## Pseudomonas syringae PSPTO_1304 (DUF2383 domain-containing protein)

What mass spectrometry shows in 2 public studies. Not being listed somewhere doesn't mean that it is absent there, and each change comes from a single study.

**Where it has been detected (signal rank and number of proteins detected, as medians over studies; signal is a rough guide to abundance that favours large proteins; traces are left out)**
- leaf (Arabidopsis thaliana with Pseudomonas syringae) | rank 1100 of 5400 (1 study)
- cultured cells | rank 1100 of 3100 (1 study)

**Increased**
- fleQ deletion vs wild type — Pseudomonas syringae pv. tomato DC3000 cells grown in KB medium — 2.6× (n=4)